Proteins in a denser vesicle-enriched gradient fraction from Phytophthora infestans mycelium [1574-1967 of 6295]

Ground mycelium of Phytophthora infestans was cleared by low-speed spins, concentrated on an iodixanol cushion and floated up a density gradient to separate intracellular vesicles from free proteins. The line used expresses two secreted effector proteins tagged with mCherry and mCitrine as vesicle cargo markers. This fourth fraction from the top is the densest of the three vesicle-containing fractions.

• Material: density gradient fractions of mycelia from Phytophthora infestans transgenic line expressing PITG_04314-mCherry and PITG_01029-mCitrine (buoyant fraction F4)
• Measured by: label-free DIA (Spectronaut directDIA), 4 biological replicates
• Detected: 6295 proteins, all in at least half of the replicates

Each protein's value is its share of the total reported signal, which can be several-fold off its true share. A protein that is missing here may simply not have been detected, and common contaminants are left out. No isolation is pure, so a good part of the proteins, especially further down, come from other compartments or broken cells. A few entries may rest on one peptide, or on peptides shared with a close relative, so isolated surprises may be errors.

| gene name | description | share (ppm) |
| --- | --- | --- |
| PITG_00746 | conserved hypothetical protein | 48 |
| PITG_00680 | conserved hypothetical protein | 48 |
| PITG_03887 | conserved hypothetical protein | 48 |
| PITG_14462 | AP-1 complex subunit mu, putative | 48 |
| PITG_16376 | conserved hypothetical protein | 48 |
| PITG_08342 | conserved hypothetical protein | 48 |
| PITG_19183 | conserved hypothetical protein | 48 |
| PITG_16021 | conserved hypothetical protein | 48 |
| PITG_00302 | phenylalanyl-tRNA synthetase beta chain | 48 |
| PITG_02980 | conserved hypothetical protein | 48 |
| PITG_10119 | ubiquitin-specific protease, putative | 48 |
| PITG_07846 | glycylpeptide N-tetradecanoyltransferase 2 | 48 |
| PITG_06762 | conserved hypothetical protein | 48 |
| PITG_09576 | orotidine 5'-phosphate decarboxylase, putative | 48 |
| PITG_08188 | conserved hypothetical protein | 47 |
| PITG_16720 | conserved hypothetical protein | 47 |
| PITG_08462 | actin-related protein 2/3 complex subunit 3, putative | 47 |
| PITG_10888 | Resistance-Nodulation-Cell Division (RND) Superfamily | 47 |
| PITG_06911 | translation initiation factor IF-2, putative | 47 |
| PITG_01181 | conserved hypothetical protein | 47 |
| PITG_03530 | alpha-aminoadipic semialdehyde synthase, putative | 47 |
| PITG_17700 | conserved hypothetical protein | 47 |
| PITG_14557 | conserved hypothetical protein | 47 |
| PITG_16041 | conserved hypothetical protein | 47 |
| PITG_02191 | proteasome subunit beta type-6, putative | 47 |
| PITG_11723 | vacuolar protein sorting-associated protein, putative | 47 |
| PITG_12155 | flagellar peptidyl-prolyl cis-trans isomerase | 47 |
| PITG_01041 | 60S acidic ribosomal protein P2, putative | 47 |
| PITG_04862 | RNA binding protein, putative | 46 |
| PITG_09092 | nucleoside diphosphate kinase, putative | 46 |
| PITG_18095 | transmembrane protein, putative | 46 |
| PITG_00501 | conserved hypothetical protein | 46 |
| PITG_13415 | protein kinase, putative | 46 |
| PITG_01031 | conserved hypothetical protein | 46 |
| PITG_15654 | conserved hypothetical protein | 46 |
| PITG_10513 | proteasome subunit alpha type-6, putative | 46 |
| PITG_11271 | conserved hypothetical protein | 46 |
| PITG_12646 | Crinkler (CRN) family protein | 46 |
| PITG_10821 | ubiquitin-specific protease, putative | 46 |
| PITG_10027 | alpha-N-acetylglucosaminidase (NAGLU), putative | 46 |
| PITG_14407 | conserved hypothetical protein | 46 |
| PITG_05354 | asparaginyl-tRNA synthetase | 46 |
| PITG_03768 | 50S ribosomal protein L4 | 46 |
| PITG_06910 | Mitochondrial Carrier (MC) Family | 46 |
| PITG_10004 | selenoprotein W-related family, putative | 46 |
| PITG_18189 | conserved hypothetical protein | 46 |
| PITG_03226 | glutathione S-transferase, putative | 45 |
| PITG_04508 | conserved hypothetical protein | 45 |
| PITG_14697 | cystathionine beta-synthase | 45 |
| PITG_13806 | conserved hypothetical protein | 45 |
| PITG_00396 | aspartyl protease family A01B, putative | 45 |
| PITG_11734 | 50S ribosomal protein L3-2 | 45 |
| PITG_03117 | U4/U6 small nuclear ribonucleoprotein Prp3, putative | 45 |
| PITG_18076 | phosphoglycerate mutase family | 45 |
| PITG_21151 | Annexin (Annexin) Family | 45 |
| PITG_05990 | myb-like DNA-binding protein, putative | 45 |
| PITG_12753 | importin subunit alpha, putative | 45 |
| PITG_09875 | AP-4 complex subunit mu-1, putative | 45 |
| PITG_03900 | conserved hypothetical protein | 45 |
| PITG_16113 | conserved hypothetical protein | 45 |
| PITG_09727 | conserved hypothetical protein | 45 |
| PITG_18473 | 3-phosphoinositide-dependent protein kinase, putative | 45 |
| PITG_07192 | conserved hypothetical protein | 45 |
| PITG_03589 | conserved hypothetical protein | 45 |
| PITG_05664 | choline/Carnitine O-acyltransferase, putative | 45 |
| PITG_07880 | betaine aldehyde dehydrogenase | 44 |
| PITG_18004 | conserved hypothetical protein | 44 |
| PITG_07365 | mannosyl-oligosaccharide alpha-1,2-mannosidase, putative | 44 |
| PITG_20849 | alcohol dehydrogenase, putative | 44 |
| PITG_02124 | protein kinase, putative | 44 |
| PITG_14083 | glutathione reductase | 44 |
| PITG_14574 | conserved hypothetical protein | 44 |
| PITG_05822 | conserved hypothetical protein | 44 |
| PITG_08326 | DNA polymerase alpha catalytic subunit, putative | 44 |
| PITG_17925 | pentafunctional AROM polypeptide, putative | 44 |
| PITG_09706 | proteasome subunit beta, putative | 44 |
| PITG_10399 | glycoside hydrolase, putative | 44 |
| PITG_09943 | pre-mRNA-splicing factor ATP-dependent RNA helicase PRP43 | 44 |
| PITG_10083 | chromodomain protein, putative | 44 |
| PITG_00172 | proteasome subunit alpha, putative | 44 |
| PITG_10649 | conserved hypothetical protein | 43 |
| PITG_19124 | endoplasmic reticulum-Golgi intermediate compartment protein, putative | 43 |
| PITG_03246 | conserved hypothetical protein | 43 |
| PITG_04707 | conserved hypothetical protein | 43 |
| PITG_17606 | cation-transporting ATPase, putative | 43 |
| PITG_12697 | 30S ribosomal protein S9 | 43 |
| PITG_00165 | conserved hypothetical protein | 43 |
| PITG_14380 | lon protease, putative | 43 |
| PITG_03754 | protein kinase, putative | 43 |
| PITG_18168 | conserved hypothetical protein | 43 |
| PITG_02798 | conserved hypothetical protein | 43 |
| PITG_07960 | alpha-tubulin, putative | 43 |
| PITG_16705 | secreted RxLR effector peptide protein, putative | 43 |
| PITG_02660 | conserved hypothetical protein | 43 |
| PITG_03711 | serine/threonine-protein phosphatase 2A regulatory subunit B', putative | 43 |
| PITG_07701 | ubiquinone/menaquinone biosynthesis methyltransferase ubiE | 43 |
| PITG_07241 | Monovalent Cation:Proton Antiporter-1 (CPA1) Family | 43 |
| PITG_01436 | conserved hypothetical protein | 43 |
| PITG_07971 | conserved hypothetical protein | 43 |
| PITG_17503 | conserved hypothetical protein | 43 |
| PITG_02034 | zinc transporter, putative | 43 |
| PITG_10921 | conserved hypothetical protein | 42 |
| PITG_07035 | CDK5 regulatory subunit-associated protein 1 | 42 |
| PITG_08745 | conserved hypothetical protein | 42 |
| PITG_07283 | threonine dehydratase catabolic, putative | 42 |
| PITG_08023 | HECT E3 ubiquitin ligase, putative | 42 |
| PITG_15621 | conserved hypothetical protein | 42 |
| PITG_09870 | metalloprotease family M13, putative | 42 |
| PITG_07160 | serine protease family S10, putative | 42 |
| PITG_09923 | 6-phosphofructo-2-kinase/fructose-2, 6-biphosphatase, putative | 42 |
| PITG_06732 | acyl-CoA dehydrogenase, putative | 42 |
| PITG_03224 | conserved hypothetical protein | 42 |
| PITG_03522 | GPI-anchor transamidase, putative | 42 |
| PITG_21626 | ATP-binding cassette protein, putative | 42 |
| PITG_14923 | conserved hypothetical protein | 42 |
| PITG_01300 | DNA topoisomerase 2 DNA gyrase B | 42 |
| PITG_07891 | conserved hypothetical protein | 42 |
| PITG_12819 | carbohydrate esterase, putative | 42 |
| PITG_09751 | GPI mannosyltransferase 4, putative | 42 |
| PITG_15731 | ATP-binding Cassette (ABC) Superfamily | 42 |
| PITG_02736 | U2 small nuclear ribonucleoprotein A', putative | 42 |
| PITG_12503 | conserved hypothetical protein | 42 |
| PITG_07233 | GPI inositol-deacylase, putative | 42 |
| PITG_00488 | conserved hypothetical protein | 42 |
| PITG_15642 | conserved hypothetical protein | 42 |
| PITG_00553 | 2-oxoglutarate dehydrogenase E1 component, putative | 42 |
| PITG_02728 | inositol-3,4-bisphosphate 4-phosphatase, putative | 42 |
| PITG_10016 | conserved hypothetical protein | 41 |
| PITG_13185 | conserved hypothetical protein | 41 |
| PITG_00523 | conserved hypothetical protein | 41 |
| PITG_11229 | aldehyde dehydrogenase, putative | 41 |
| PITG_01991 | conserved hypothetical protein | 41 |
| PITG_01511 | conserved hypothetical protein | 41 |
| PITG_16061 | sodium/potassium-transporting ATPase subunit alpha, putative | 41 |
| PITG_00152 | kinesin-like protein | 41 |
| PITG_06538 | ATP-binding Cassette (ABC) Superfamily | 41 |
| PITG_07247 | conserved hypothetical protein | 41 |
| PITG_05553 | D-lactate dehydrogenase, putative | 41 |
| PITG_11889 | putative GPI-anchored serine-threonine rich hypothetical protein | 41 |
| PITG_14282 | conserved hypothetical protein | 41 |
| PITG_05861 | conserved hypothetical protein | 41 |
| PITG_05627 | conserved hypothetical protein | 41 |
| PITG_05987 | ATP-binding Cassette (ABC) superfamily | 41 |
| PITG_06920 | SEC1 family transporter SLY1 | 41 |
| PITG_08974 | conserved hypothetical protein | 41 |
| PITG_07077 | lysophospholipid acyltransferase, putative | 41 |
| PITG_19851 | myb-like DNA-binding protein, putative | 41 |
| PITG_18374 | lysophosphatidylcholine acyltransferase, putative | 41 |
| PITG_17753 | NADP-dependent malic enzyme | 40 |
| PITG_00651 | centromere/kinetochore protein, putative | 40 |
| PITG_05174 | conserved hypothetical protein | 40 |
| PITG_03393 | autophagy-related protein, putative | 40 |
| PITG_22989 | mitogen-activated protein kinase kinase, putative | 40 |
| PITG_09389 | trehalose-phosphatase, putative | 40 |
| PITG_06819 | transcription elongation factor, putative | 40 |
| PITG_09290 | conserved hypothetical protein | 40 |
| PITG_16118 | conserved hypothetical protein | 40 |
| PITG_11719 | 4-hydroxyphenylpyruvate dioxygenase | 40 |
| PITG_18746 | conserved hypothetical protein | 40 |
| PITG_12121 | uridine kinase | 40 |
| PITG_01048 | conserved hypothetical protein | 40 |
| PITG_11226 | conserved hypothetical protein | 40 |
| PITG_07821 | ATP-dependent RNA helicase, putative | 40 |
| PITG_01462 | lactase-phlorizin hydrolase, putative | 40 |
| PITG_02545 | pectinesterase, putative | 40 |
| PITG_14966 | CDP-diacylglycerol-glycerol-3-phosphate 3-phosphatidyltransferase, putative | 40 |
| PITG_13977 | serine/threonine-protein phosphatase 6 regulatory subunit, putative | 40 |
| PITG_03616 | conserved hypothetical protein | 40 |
| PITG_12260 | protein transporter Sec24 | 40 |
| PITG_11083 | conserved hypothetical protein | 39 |
| PITG_09349 | translation elongation factor 1-alpha, putative | 39 |
| PITG_01155 | conserved hypothetical protein | 39 |
| PITG_01627 | alcohol dehydrogenase, putative | 39 |
| PITG_04519 | conserved hypothetical protein | 39 |
| PITG_17699 | pre-rRNA-processing protein ESF1, putative | 39 |
| PITG_00884 | conserved hypothetical protein | 39 |
| PITG_11037 | conserved hypothetical protein | 39 |
| PITG_08659 | conserved hypothetical protein | 39 |
| PITG_14874 | 6 snRNA-associated Sm-like protein, putative | 39 |
| PITG_06828 | trehalose-phosphatase, putative | 39 |
| PITG_07506 | Crinkler (CRN) family protein | 39 |
| PITG_10934 | conserved hypothetical protein | 39 |
| PITG_10929 | proteasome subunit alpha, putative | 39 |
| PITG_13176 | diaminopimelate decarboxylase, putative | 39 |
| PITG_20790 | DEAD/DEAH box RNA helicase, putative | 39 |
| PITG_01030 | SWI4 1, Peter Pan-like protein suppressor | 39 |
| PITG_17936 | structural maintenance of chromosomes protein 4, putative | 39 |
| PITG_02887 | ribosome biogenesis protein BMS1 | 38 |
| PITG_13228 | conserved hypothetical protein | 38 |
| PITG_12342 | sulfite oxidase, putative | 38 |
| PITG_14583 | conserved hypothetical protein | 38 |
| PITG_17135 | arginine n-methyltransferase, putative | 38 |
| PITG_00980 | nuclear cap-binding protein subunit, putative | 38 |
| PITG_02447 | conserved hypothetical protein | 38 |
| PITG_05502 | calcineurin-like phosphoesterase, putative | 38 |
| PITG_05245 | imidazole glycerol phosphate synthase hisHF, putative | 38 |
| PITG_21127 | adenine phosphoribosyltransferase, putative | 38 |
| PITG_19065 | pyridine nucleotide-disulphide oxidoreductase, putative | 38 |
| PITG_03593 | alanine aminotransferase 2 | 38 |
| PITG_09665 | protein kinase, putative | 38 |
| PITG_11489 | fatty-acid-CoA ligase, putative | 38 |
| PITG_03909 | thioredoxin-like protein | 38 |
| PITG_13460 | conserved hypothetical protein | 38 |
| PITG_02730 | conserved hypothetical protein | 38 |
| PITG_19038 | conserved hypothetical protein | 38 |
| PITG_08014 | proteasome subunit beta type-2, putative | 38 |
| PITG_18641 | conserved hypothetical protein | 38 |
| PITG_01619 | metalloprotease family M01, putative | 38 |
| PITG_00695 | importin, putative | 38 |
| PITG_07916 | protein kinase, putative | 38 |
| PITG_14919 | transmembrane protein, putative | 38 |
| PITG_10886 | conserved hypothetical protein | 38 |
| PITG_05282 | phosphatidylinositol-4-phosphate-5-kinase (PIPK-D1/GPCR-PIPK) | 38 |
| PITG_08570 | serine protease family S28, putative | 38 |
| PITG_17490 | Mitochondrial Carrier (MC) Family | 38 |
| PITG_03934 | protein kinase, putative | 38 |
| PITG_10168 | conserved hypothetical protein | 38 |
| PITG_02579 | enoyl-CoA hydratase/isomerase family, putative | 38 |
| PITG_05485 | peroxisomal acyl-coenzyme A oxidase, putative | 37 |
| PITG_02687 | conserved hypothetical protein | 37 |
| PITG_02732 | conserved hypothetical protein | 37 |
| PITG_08061 | hydroxyacyl-coenzyme A dehydrogenase, mitochondrial precursor | 37 |
| PITG_19007 | conserved hypothetical protein | 37 |
| PITG_14485 | conserved hypothetical protein | 37 |
| PITG_19174 | phosphoglucomutase, putative | 37 |
| PITG_09898 | ras-like protein | 37 |
| PITG_06695 | conserved hypothetical protein | 37 |
| PITG_00622 | vacuolar protein sorting-associated protein 18 | 37 |
| PITG_07080 | conserved hypothetical protein | 37 |
| PITG_19535 | proteasome subunit beta, putative | 37 |
| PITG_07155 | conserved hypothetical protein | 37 |
| PITG_20121 | conserved hypothetical protein | 37 |
| PITG_18306 | conserved hypothetical protein | 37 |
| PITG_10616 | endoplasmic reticulum-Golgi intermediate compartment protein, putative | 37 |
| PITG_19419 | conserved hypothetical protein | 37 |
| PITG_01798 | conserved hypothetical protein | 37 |
| PITG_09721 | conserved hypothetical protein | 37 |
| PITG_05616 | UDP-glucose 4-epimerase, putative | 37 |
| PITG_12867 | tRNA (guanine-N(1)-)-methyltransferase, putative | 37 |
| PITG_05186 | Ufm1-specific protease, putative | 37 |
| PITG_06507 | conserved hypothetical protein | 37 |
| PITG_17272 | conserved hypothetical protein | 37 |
| PITG_08338 | nucleolar protein 6, putative | 36 |
| PITG_03244 | conserved hypothetical protein | 36 |
| PITG_19659 | ATP-binding Cassette (ABC) Superfamily | 36 |
| PITG_09887 | alternative oxidase, putative | 36 |
| PITG_08967 | protein kinase, putative | 36 |
| PITG_13380 | guanine nucleotide-binding protein-like 3 | 36 |
| PITG_05929 | conserved hypothetical protein | 36 |
| PITG_11569 | metalloprotease family M17, putative | 36 |
| PITG_00045 | myosin-like protein | 36 |
| PITG_14133 | programmed cell death protein, putative | 36 |
| PITG_09452 | MMP37-like protein | 36 |
| PITG_08996 | conserved hypothetical protein | 36 |
| PITG_02238 | conserved hypothetical protein | 36 |
| PITG_03407 | conserved hypothetical protein | 36 |
| PITG_03882 | histone H2A type 1 | 36 |
| PITG_13751 | conserved hypothetical protein | 36 |
| PITG_02839 | DEAD/DEAH box RNA helicase, putative | 36 |
| PITG_05193 | conserved hypothetical protein | 36 |
| PITG_17095 | tricarboxylate transporter, putative | 36 |
| PITG_12298 | conserved hypothetical protein | 35 |
| PITG_02724 | Cullin family protein, putative | 35 |
| PITG_12348 | conserved hypothetical protein | 35 |
| PITG_02623 | aspartyl protease family A01B, putative | 35 |
| PITG_17425 | Mitochondrial Carrier (MC) Family | 35 |
| PITG_03999 | eukaryotic initiation factor 4E, putative | 35 |
| PITG_20686 | hypothetical protein | 35 |
| PITG_18862 | conserved hypothetical protein | 35 |
| PITG_14248 | rRNA-processing protein EBP2, putative | 35 |
| PITG_02867 | ubiquitin conjugation factor E4, putative | 35 |
| PITG_06827 | DEAD/DEAH box RNA helicase, putative | 35 |
| PITG_15466 | serine protease family S33, putative | 35 |
| PITG_20347 | Drug/Metabolite Transporter (DMT) Superfamily | 35 |
| PITG_17778 | calcium/calmodulin-dependent protein kinase II | 35 |
| PITG_05560 | conserved hypothetical protein | 35 |
| PITG_15998 | phospholipase A-2-activating protein, putative | 35 |
| PITG_16688 | conserved hypothetical protein | 35 |
| PITG_07530 | conserved hypothetical protein | 35 |
| PITG_19472 | ubiquitin-specific protease, putative | 35 |
| PITG_05386 | Zinc (Zn2)-Iron (Fe2) Permease (ZIP) Family | 35 |
| PITG_00142 | ribosome biogenesis protein NEP1, putative | 35 |
| PITG_02399 | conserved hypothetical protein | 35 |
| PITG_06602 | conserved hypothetical protein | 34 |
| PITG_03791 | splicing factor, arginine/serine-rich, putative | 34 |
| PITG_10416 | nuclear pore glycoprotein, putative | 34 |
| PITG_23006 | hybrid signal transduction histidine kinase, putative | 34 |
| PITG_10437 | acyl-CoA dehydrogenase/oxidase | 34 |
| PITG_04067 | conserved hypothetical protein | 34 |
| PITG_02344 | 5-oxoprolinase | 34 |
| PITG_07047 | THO complex subunit, putative | 34 |
| PITG_17074 | 3-demethylubiquinone-9 3-methyltransferase, putative | 34 |
| PITG_13366 | conserved hypothetical protein | 34 |
| PITG_05935 | DEAD/DEAH box RNA helicase, putative | 34 |
| PITG_20866 | beta-glucan synthesis-associated protein | 34 |
| PITG_02045 | V-type proton ATPase 16 kDa proteolipid subunit, putative | 34 |
| PITG_01019 | U3 small nucleolar RNA-associated protein, putative | 34 |
| PITG_17026 | palmitoyltransferase, putative | 34 |
| PITG_13302 | calcineurin-like phosphoesterase | 34 |
| PITG_07851 | protein kinase | 34 |
| PITG_03767 | conserved hypothetical protein | 34 |
| PITG_15250 | conserved hypothetical protein | 34 |
| PITG_09374 | conserved hypothetical protein | 34 |
| PITG_09611 | small ubiquitin-like modifier (SUMO), putative | 34 |
| PITG_08696 | iron-sulfur cluster scaffold protein Nfu-like protein | 34 |
| PITG_00518 | nucleoredoxin, putative | 34 |
| PITG_14807 | tubulin gamma chain | 34 |
| PITG_06440 | eukaryotic translation initiation factor 2A, putative | 34 |
| PITG_06832 | ubiquitin-specific protease, putative | 34 |
| PITG_08808 | calcyphosin-like protein | 34 |
| PITG_15408 | phosphatidylinositol kinase (PIK-L1) | 34 |
| PITG_03464 | aldehyde dehydrogenase, putative | 34 |
| PITG_10443 | peroxisomal acyl-coenzyme A oxidase, putative | 34 |
| PITG_03027 | UDP-N-acetylhexosamine pyrophosphorylase, putative | 33 |
| PITG_13666 | conserved hypothetical protein | 33 |
| PITG_00117 | splicing factor 3A | 33 |
| PITG_12104 | ATP-dependent DNA helicase 2 subunit, putative | 33 |
| PITG_07289 | phosphatidylinositol kinase | 33 |
| PITG_00967 | conserved hypothetical protein | 33 |
| PITG_11433 | conserved hypothetical protein | 33 |
| PITG_10167 | eukaryotic translation initiation factor 4 gamma 2, putative | 33 |
| PITG_01815 | conserved hypothetical protein | 33 |
| PITG_06981 | DEAD/DEAH box RNA helicase, putative | 33 |
| PITG_14747 | conserved hypothetical protein | 33 |
| PITG_04681 | serine/threonine-protein phosphatase PP1-gamma catalytic subunit | 33 |
| PITG_12757 | alpha-ketoglutarate-dependent sulfonate dioxygenase, putative | 33 |
| PITG_09482 | conserved hypothetical protein | 33 |
| PITG_10481 | conserved hypothetical protein | 33 |
| PITG_13404 | DNA-directed RNA polymerase II 135 kDa polypeptide | 33 |
| PITG_00561 | ubiquinone biosynthesis protein COQ9 | 33 |
| PITG_16741 | isoleucyl-tRNA synthetase | 33 |
| PITG_20251 | Sulfate Permease (SulP) Family | 33 |
| PITG_09604 | conserved hypothetical protein | 33 |
| PITG_03624 | flap endonuclease 1 | 33 |
| PITG_13257 | peroxisomal hydratase-dehydrogenase-epimerase, putative | 33 |
| PITG_18246 | conserved hypothetical protein | 33 |
| PITG_18375 | UDP-glucose 6-dehydrogenase | 33 |
| PITG_06767 | Gpr7 transmembrane protein | 33 |
| PITG_03304 | DEAD/DEAH box RNA helicase, putative | 33 |
| PITG_06460 | conserved hypothetical protein | 33 |
| PITG_15173 | conserved hypothetical protein | 33 |
| PITG_17945 | chitinase, putative | 33 |
| PITG_16649 | chromosome transmission fidelity protein, putative | 33 |
| PITG_10664 | Intraflagellar Transport Protein 122 | 33 |
| PITG_11993 | glycoside hydrolase, putative | 33 |
| PITG_14231 | importin subunit alpha, putative | 33 |
| PITG_22764 | cysteine synthase, putative | 32 |
| PITG_01551 | conserved hypothetical protein | 32 |
| PITG_01082 | ran-specific GTPase-activating protein, putative | 32 |
| PITG_02901 | glycoside hydrolase, putative | 32 |
| PITG_02920 | conserved hypothetical protein | 32 |
| PITG_13431 | WD domain-containing protein, putative | 32 |
| PITG_00227 | DEAD/DEAH box RNA helicase, putative | 32 |
| PITG_10750 | beta-glucan synthesis-associated protein, putative | 32 |
| PITG_14723 | conserved hypothetical protein | 32 |
| PITG_08082 | cytochrome b5 | 32 |
| PITG_13041 | RNA polymerase-associated protein RTF1 | 32 |
| PITG_13139 | threonine synthase | 32 |
| PITG_12593 | conserved hypothetical protein | 32 |
| PITG_16492 | conserved hypothetical protein | 32 |
| PITG_21173 | nucleotide-binding protein 1 | 32 |
| PITG_22434 | polyadenylate-binding protein, putative | 32 |
| PITG_09711 | hypothetical protein | 32 |
| PITG_10998 | Glycogen Synthase Kinase 3 beta | 32 |
| PITG_13459 | conserved hypothetical protein | 32 |
| PITG_01217 | transmembrane protein, putative | 32 |
| PITG_15391 | conserved hypothetical protein | 32 |
| PITG_03955 | U3 small nucleolar RNA-associated protein, putative | 32 |
| PITG_17617 | TFIIH basal transcription factor complex helicase XPB subunit | 32 |
| PITG_13832 | delta-aminolevulinic acid dehydratase, putative | 32 |
| PITG_15891 | palmitoyltransferase, putative | 32 |
| PITG_05141 | actin-like protein | 32 |
| PITG_20103 | mitogen-activated protein kinase, putative | 32 |
| PITG_09342 | Major Facilitator Superfamily (MFS) | 32 |
| PITG_16500 | cytochrome P450, putative | 32 |
| PITG_03295 | copper-transporting ATPase, putative | 32 |
| PITG_00163 | threonine dehydratase, mitochondrial precursor | 32 |
| PITG_08711 | hsp90-like protein | 31 |
| PITG_08454 | conserved hypothetical protein | 31 |
| PITG_10838 | dolichyl-P-Man:Man(7)GlcNAc(2)-PP-dolichyl- alpha-1,6-mannosyltransferase, putative | 31 |
| PITG_15773 | CorA Metal Ion Transporter (MIT) Family | 31 |
| PITG_02657 | conserved hypothetical protein | 31 |
| PITG_07778 | conserved hypothetical protein | 31 |
| PITG_15817 | calpain-like protein | 31 |
| PITG_03404 | conserved hypothetical protein | 31 |
| PITG_18498 | conserved hypothetical protein | 31 |
| PITG_09296 | sterol 3-beta-glucosyltransferase, putative | 31 |
| PITG_12818 | glutamate carboxypeptidase, putative | 31 |
| PITG_13672 | conserved hypothetical protein | 31 |
| PITG_02273 | conserved hypothetical protein | 31 |
| PITG_08661 | CDK5 regulatory subunit-associated protein 1 | 31 |
| PITG_10451 | conserved hypothetical protein | 31 |
| PITG_08173 | DNA-directed RNA polymerase III subunit 127.6 kDa polypeptide | 31 |
| PITG_04242 | phosphatase PTC7 family protein | 31 |